**AIP3 domain-containing protein (C14F11.4), Caenorhabditis elegans**

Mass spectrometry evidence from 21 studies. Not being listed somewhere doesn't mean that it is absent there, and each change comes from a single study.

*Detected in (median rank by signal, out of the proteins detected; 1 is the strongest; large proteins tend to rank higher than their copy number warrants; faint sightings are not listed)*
- whole organism [#700 of 3800 (7 studies, 310 to 1000)]
- adult worm [#540 of 2100 (1 study)]
- whole body [#850 of 5100 (4 studies, 760 to 1600)]
- whole animal [#920 of 5000 (3 studies, 640 to 1100)]
- gonad [#900 of 2500 (1 study)]
- young adult [#1500 of 4900 (3 studies, 580 to 1600)]
- whole worm [#890 of 1400 (1 study)]

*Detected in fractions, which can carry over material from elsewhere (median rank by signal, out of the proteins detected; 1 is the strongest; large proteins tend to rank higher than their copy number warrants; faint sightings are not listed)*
- whole animal, insoluble fraction [#310 of 3900 (1 study)]

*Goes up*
- day 6 vs day 0, wild type, in insoluble protein aggregates from Caenorhabditis elegans: 1.7x (n=3)

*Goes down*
- adult day 10 vs adult day 1, in single whole adult Caenorhabditis elegans worms: 1.5x (n=10)
- adult day 5 vs adult day 1, in single whole adult Caenorhabditis elegans worms: 1.6x (n=11)
- day 5 vs day 1 of adulthood, wild type, in whole adult C. elegans worms: 1.6x (n=4)

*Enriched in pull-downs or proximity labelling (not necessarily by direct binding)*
- SUTU-7::TurboID pull-down vs SEC-61.B TurboID control, in streptavidin pull-downs of biotinylated proteins from whole L4/young adult Caenorhabditis elegans MP3 strain: 2.7x (n=3)